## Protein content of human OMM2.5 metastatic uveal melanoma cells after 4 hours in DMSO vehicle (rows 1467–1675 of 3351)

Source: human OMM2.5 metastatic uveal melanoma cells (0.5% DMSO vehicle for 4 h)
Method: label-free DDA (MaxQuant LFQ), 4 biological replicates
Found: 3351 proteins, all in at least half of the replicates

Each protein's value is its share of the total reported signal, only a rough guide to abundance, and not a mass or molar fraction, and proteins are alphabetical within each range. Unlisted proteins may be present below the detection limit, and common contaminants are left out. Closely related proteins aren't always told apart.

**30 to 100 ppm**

| Gene name | Accession | Protein name |
| --- | --- | --- |
| ACYP1 | P07311 | Acylphosphatase-1 |
| ADO | Q96SZ5 | 2-aminoethanethiol dioxygenase |
| AFG3L2 | Q9Y4W6 | Mitochondrial inner membrane m-AAA protease component AFG3L2 |
| AHCYL1 | O43865 | S-adenosylhomocysteine hydrolase-like protein 1 |
| AIMP2 | Q13155 | Aminoacyl tRNA synthase complex-interacting multifunctional protein 2 |
| AP3D1 | O14617 | AP-3 complex subunit delta-1 |
| AP3S1 | Q92572 | AP-3 complex subunit sigma-1 |
| APPL1 | Q9UKG1 | DCC-interacting protein 13-alpha |
| ARPC3 | O15145 | Actin-related protein 2/3 complex subunit 3 |
| ARPC5L | Q9BPX5 | Actin-related protein 2/3 complex subunit 5-like protein |
| ARSA | P15289 | Arylsulfatase A |
| ATP2B1 | P20020 | Plasma membrane calcium-transporting ATPase 1 |
| ATP5MJ | P56378 | ATP synthase F(0) complex subunit j, mitochondrial |
| AUP1 | Q9Y679 | Lipid droplet-regulating VLDL assembly factor AUP1 |
| B3GLCT | Q6Y288 | Beta-1,3-glucosyltransferase |
| BAX | Q07812 | Apoptosis regulator BAX |
| BICD2 | Q8TD16 | Protein bicaudal D homolog 2 |
| BZW2 | Q9Y6E2 | eIF5-mimic protein 1 |
| CALCOCO2 | Q13137 | Calcium-binding and coiled-coil domain-containing protein 2 |
| CAMK2D | Q13557 | Calcium/calmodulin-dependent protein kinase type II subunit delta |
| CDH2 | P19022 | Cadherin-2 |
| CEBPZ | Q03701 | CCAAT/enhancer-binding protein zeta |
| CGGBP1 | Q9UFW8 | CGG triplet repeat-binding protein 1 |
| CHTOP | Q9Y3Y2 | Chromatin target of PRMT1 protein |
| CKAP5 | Q14008 | Cytoskeleton-associated protein 5 |
| CNPY3 | Q9BT09 | Protein canopy homolog 3 |
| COPS3 | Q9UNS2 | COP9 signalosome complex subunit 3 |
| COPS4 | Q9BT78 | COP9 signalosome complex subunit 4 |
| COPS5 | Q92905 | COP9 signalosome complex subunit 5 |
| COX7A2L | O14548 | Cytochrome c oxidase subunit 7A2-like, mitochondrial |
| CTNNBL1 | Q8WYA6 | Beta-catenin-like protein 1 |
| CUL4B | Q13620 | Cullin-4B |
| CYP51A1 | Q16850 | Lanosterol 14-alpha demethylase |
| DDX19B | Q9UMR2 | ATP-dependent RNA helicase DDX19B |
| DDX42 | Q86XP3 | ATP-dependent RNA helicase DDX42 |
| DHFR | P00374 | Dihydrofolate reductase |
| DHX30 | Q7L2E3 | ATP-dependent RNA helicase DHX30 |
| DIAPH1 | O60610 | Protein diaphanous homolog 1 |
| DIS3L2 | Q8IYB7 | DIS3-like exonuclease 2 |
| DOCK7 | Q96N67 | Dedicator of cytokinesis protein 7 |
| DPY30 | Q9C005 | Protein dpy-30 homolog |
| DRG1 | Q9Y295 | Developmentally-regulated GTP-binding protein 1 |
| ECI2 | O75521 | Enoyl-CoA delta isomerase 2 |
| EHD4 | Q9H223 | EH domain-containing protein 4 |
| EIF2AK2 | P19525 | Interferon-induced, double-stranded RNA-activated protein kinase |
| EIF2B3 | Q9NR50 | Translation initiation factor eIF2B subunit gamma |
| EMC1 | Q8N766 | ER membrane protein complex subunit 1 |
| EPB41L2 | O43491 | Band 4.1-like protein 2 |
| EPB41L3 | A8K968 | Erythrocyte membrane protein band 4.1 like 3 |
| EPS15 | P42566 | Epidermal growth factor receptor substrate 15 |
| ERAP1 | Q9NZ08 | Endoplasmic reticulum aminopeptidase 1 |
| ERGIC2 | Q96RQ1 | Endoplasmic reticulum-Golgi intermediate compartment protein 2 |
| FOXK1 | P85037 | Forkhead box protein K1 |
| FTSJ3 | Q8IY81 | pre-rRNA 2'-O-ribose RNA methyltransferase FTSJ3 |
| GCN1 | Q92616 | Stalled ribosome sensor GCN1 |
| GFUS | Q13630 | GDP-L-fucose synthase |
| GLA | P06280 | Alpha-galactosidase A |
| GLRX5 | Q86SX6 | Glutaredoxin-related protein 5, mitochondrial |
| GMDS | O60547 | GDP-mannose 4,6 dehydratase |
| GOLGA3 | Q08378 | Golgin subfamily A member 3 |
| GOLGA4 | Q13439 | Golgin subfamily A member 4 |
| GOLIM4 | O00461 | Golgi integral membrane protein 4 |
| GRB2 | P62993 | Growth factor receptor-bound protein 2 |
| GTF3C1 | Q12789 | General transcription factor 3C polypeptide 1 |
| HDGFL2 | Q7Z4V5 | Hepatoma-derived growth factor-related protein 2 |
| HIBCH | Q6NVY1 | 3-hydroxyisobutyryl-CoA hydrolase, mitochondrial |
| HNRNPLL | Q8WVV9 | Heterogeneous nuclear ribonucleoprotein L-like |
| HSD17B4 | P51659 | Peroxisomal multifunctional enzyme type 2 |
| IGF2BP3 | O00425 | Insulin-like growth factor 2 mRNA-binding protein 3 |
| IK | Q13123 | Protein Red |
| IL1RAP | Q9NPH3 | Interleukin-1 receptor accessory protein |
| ILK | Q13418 | Scaffold protein ILK |
| ISOC1 | Q96CN7 | Isochorismatase domain-containing protein 1 |
| ISYNA1 | Q9NPH2 | Inositol-3-phosphate synthase 1 |
| KNL1 | Q8NG31 | Outer kinetochore KNL1 complex subunit KNL1 |
| LARP4 | Q71RC2 | La-related protein 4 |
| LLPH | Q9BRT6 | Protein LLP homolog |
| LMF2 | Q9BU23 | Lipase maturation factor 2 |
| LRRFIP1 | Q32MZ4 | Leucine-rich repeat flightless-interacting protein 1 |
| LRRFIP2 | Q9Y608 | Leucine-rich repeat flightless-interacting protein 2 |
| MAPK14 | Q16539 | Mitogen-activated protein kinase 14 |
| MAPRE2 | Q15555 | Microtubule-associated protein RP/EB family member 2 |
| MAPT | P10636 | Microtubule-associated protein tau |
| MARCKS | P29966 | Myristoylated alanine-rich C-kinase substrate |
| MARCKSL1 | P49006 | MARCKS-related protein |
| MCAM | P43121 | Cell surface glycoprotein MUC18 |
| MDC1 | Q14676 | Mediator of DNA damage checkpoint protein 1 |
| ME2 | P23368 | NAD-dependent malic enzyme, mitochondrial |
| METTL9 | Q9H1A3 | Protein-L-histidine N-pros-methyltransferase |
| MID1 | O15344 | E3 ubiquitin-protein ligase Midline-1 |
| MKKS | Q9HB66 | Alternative protein MKKS |
| MOSPD2 | Q8NHP6 | Motile sperm domain-containing protein 2 |
| MPHOSPH8 | Q99549 | M-phase phosphoprotein 8 |
| MPI | P34949 | Mannose-6-phosphate isomerase |
| MRPL19 | P49406 | Large ribosomal subunit protein bL19m |
| MRPL37 | Q9BZE1 | Large ribosomal subunit protein mL37 |
| MRPL4 | Q9BYD3 | Large ribosomal subunit protein uL4m |
| MRPL40 | Q9NQ50 | Large ribosomal subunit protein mL40 |
| MRPS18B | Q9Y676 | Small ribosomal subunit protein mS40 |
| MRPS27 | Q92552 | Small ribosomal subunit protein mS27 |
| MRPS35 | P82673 | Small ribosomal subunit protein mS35 |
| MSRA | Q9UJ68 | Mitochondrial peptide methionine sulfoxide reductase |
| MTREX | P42285 | Exosome RNA helicase MTR4 |
| MTX1 | Q13505 | Metaxin-1 |
| MYO5A | Q9Y4I1 | Unconventional myosin-Va |
| NAE1 | Q13564 | NEDD8-activating enzyme E1 regulatory subunit |
| NARS2 | Q96I59 | Asparaginyl-tRNA synthetase |
| NDRG3 | Q9UGV2 | Protein NDRG3 |
| NDUFA10 | O95299 | NADH dehydrogenase [ubiquinone] 1 alpha subcomplex subunit 10, mitochondrial |
| NDUFA8 | P51970 | NADH dehydrogenase [ubiquinone] 1 alpha subcomplex subunit 8 |
| NDUFS3 | O75489 | NADH dehydrogenase [ubiquinone] iron-sulfur protein 3, mitochondrial |
| NEU1 | Q99519 | Sialidase-1 |
| NF2 | P35240 | Merlin |
| NFKB1 | P19838 | Nuclear factor NF-kappa-B p105 subunit |
| NOC2L | Q9Y3T9 | Nucleolar complex protein 2 homolog |
| NOL12 | Q9UGY1 | Nucleolar protein 12 |
| NOL7 | Q9UMY1 | U3 small nucleolar RNA-associated protein NOL7 |
| NOP2 | P46087 | 28S rRNA (cytosine(4447)-C(5))-methyltransferase |
| NSF | P46459 | Vesicle-fusing ATPase |
| OAT | P04181 | Ornithine aminotransferase, mitochondrial |
| OTUD7B | Q6GQQ9 | OTU domain-containing protein 7B |
| OXA1L | Q15070 | Mitochondrial inner membrane protein OXA1L |
| OXSR1 | O95747 | Serine/threonine-protein kinase OSR1 |
| P4HA1 | P13674 | Prolyl 4-hydroxylase subunit alpha-1 |
| PAFAH1B3 | Q15102 | Platelet-activating factor acetylhydrolase IB subunit alpha1 |
| PARN | O95453 | Poly(A)-specific ribonuclease PARN |
| PDIA5 | Q14554 | Protein disulfide-isomerase A5 |
| PEF1 | Q9UBV8 | Peflin |
| PGM2 | Q96G03 | Phosphopentomutase |
| PGM3 | O95394 | Phosphoacetylglucosamine mutase |
| PGP | A6NDG6 | Glycerol-3-phosphate phosphatase |
| PICALM | Q13492 | Phosphatidylinositol-binding clathrin assembly protein |
| PIP4K2A | P48426 | Phosphatidylinositol 5-phosphate 4-kinase type-2 alpha |
| PLPBP | O94903 | Pyridoxal phosphate homeostasis protein |
| PMPCB | O75439 | Mitochondrial-processing peptidase subunit beta |
| POFUT1 | Q9H488 | GDP-fucose protein O-fucosyltransferase 1 |
| POLE3 | Q9NRF9 | DNA polymerase epsilon subunit 3 |
| POLR1C | O15160 | DNA-directed RNA polymerases I and III subunit RPAC1 |
| POLR2E | P19388 | DNA-directed RNA polymerases I, II, and III subunit RPABC1 |
| PPID | Q08752 | Peptidyl-prolyl cis-trans isomerase D |
| PPIL3 | Q9H2H8 | Peptidyl-prolyl cis-trans isomerase-like 3 |
| PPME1 | Q9Y570 | Protein phosphatase methylesterase 1 |
| PPP1R12A | O14974 | Protein phosphatase 1 regulatory subunit 12A |
| PPP1R2/PPP1R2B | P41236 | Protein phosphatase inhibitor 2 |
| PRKAG1 | P54619 | 5'-AMP-activated protein kinase subunit gamma-1 |
| PRPF4 | O43172 | U4/U6 small nuclear ribonucleoprotein Prp4 |
| PRPF6 | O94906 | Pre-mRNA-processing factor 6 |
| PRRC2A | P48634 | Protein PRRC2A |
| PTPA | Q15257 | Serine/threonine-protein phosphatase 2A activator |
| PTRH2 | Q9Y3E5 | Peptidyl-tRNA hydrolase 2, mitochondrial |
| RAE1 | P78406 | mRNA export factor RAE1 |
| RANBP3 | Q9H6Z4 | Ran-binding protein 3 |
| RBM12 | Q9NTZ6 | RNA-binding protein 12 |
| RBM17 | Q96I25 | Splicing factor 45 |
| RING1 | Q06587 | E3 ubiquitin-protein ligase RING1 |
| RNPS1 | Q15287 | RNA-binding protein with serine-rich domain 1 |
| SACM1L | Q9NTJ5 | Phosphatidylinositol-3-phosphatase SAC1 |
| SAP18 | O00422 | Histone deacetylase complex subunit SAP18 |
| SART3 | Q15020 | Spliceosome associated factor 3, U4/U6 recycling protein |
| SCP2 | P22307 | Sterol carrier protein 2 |
| SEC23A | Q15436 | Protein transport protein Sec23A |
| SEL1L | Q9UBV2 | Protein sel-1 homolog 1 |
| SEPTIN10 | Q9P0V9 | Septin-10 |
| SH3KBP1 | Q96B97 | SH3 domain-containing kinase-binding protein 1 |
| SLC25A11 | Q02978 | Mitochondrial 2-oxoglutarate/malate carrier protein |
| SLK | Q9H2G2 | STE20-like serine/threonine-protein kinase |
| SMC4 | Q9NTJ3 | Structural maintenance of chromosomes protein 4 |
| SNAP23 | O00161 | Synaptosomal-associated protein 23 |
| SNAP29 | O95721 | Synaptosomal-associated protein 29 |
| SNX3 | O60493 | Sorting nexin-3 |
| SORT1 | Q99523 | Sortilin |
| SRP19 | P09132 | Signal recognition particle 19 kDa protein |
| STAG2 | Q8N3U4 | Cohesin subunit SA-2 |
| STUB1 | Q9UNE7 | E3 ubiquitin-protein ligase CHIP |
| STXBP1 | P61764 | Syntaxin-binding protein 1 |
| SUCLA2 | Q9P2R7 | Succinate--CoA ligase [ADP-forming] subunit beta, mitochondrial |
| SVIP | Q8NHG7 | Small VCP/p97-interacting protein |
| TBCB | Q99426 | Tubulin-folding cofactor B |
| TBCD | Q9BTW9 | Tubulin-specific chaperone D |
| TBL3 | Q12788 | Transducin beta-like protein 3 |
| TFAM | Q00059 | Transcription factor A, mitochondrial |
| THOP1 | P52888 | Thimet oligopeptidase |
| THUMPD3 | Q9BV44 | tRNA (guanine(6)-N(2))-methyltransferase THUMP3 |
| TIGAR | Q9NQ88 | Fructose-2,6-bisphosphatase TIGAR |
| TIMM10 | P62072 | Mitochondrial import inner membrane translocase subunit Tim10 |
| TMED2 | Q15363 | Transmembrane emp24 domain-containing protein 2 |
| TMEM214 | Q6NUQ4 | Transmembrane protein 214 |
| TOMM40 | O96008 | Mitochondrial import receptor subunit TOM40 homolog |
| TOR1AIP1 | Q5JTV8 | Torsin-1A-interacting protein 1 |
| TPP2 | P29144 | Tripeptidyl-peptidase 2 |
| TRA2B | P62995 | Transformer-2 protein homolog beta |
| TSG101 | Q99816 | Tumor susceptibility gene 101 protein |
| TSR1 | Q2NL82 | Pre-rRNA-processing protein TSR1 homolog |
| TTC1 | Q99614 | Tetratricopeptide repeat protein 1 |
| TUBB6 | Q9BUF5 | Tubulin beta-6 chain |
| UBA6 | A0AVT1 | Ubiquitin-like modifier-activating enzyme 6 |
| UBE2Q1 | Q7Z7E8 | Ubiquitin-conjugating enzyme E2 Q1 |
| UBLCP1 | Q8WVY7 | Ubiquitin-like domain-containing CTD phosphatase 1 |
| UBR4 | Q5T4S7 | E3 ubiquitin-protein ligase UBR4 |
| UBXN7 | O94888 | UBX domain-containing protein 7 |
| UFC1 | Q9Y3C8 | Ubiquitin-fold modifier-conjugating enzyme 1 |
| UPF1 | Q92900 | Regulator of nonsense transcripts 1 |
| UROD | P06132 | Uroporphyrinogen decarboxylase |
| UTP14A | Q9BVJ6 | U3 small nucleolar RNA-associated protein 14 homolog A |
| VAMP7 | P51809 | Vesicle-associated membrane protein 7 |
| VMP1 | Q96GC9 | Vacuole membrane protein 1 |
| VRK1 | Q99986 | Serine/threonine-protein kinase VRK1 |
| WASHC2C | Q9Y4E1 | WASH complex subunit 2C |
| ZNF622 | Q969S3 | Cytoplasmic 60S subunit biogenesis factor ZNF622 |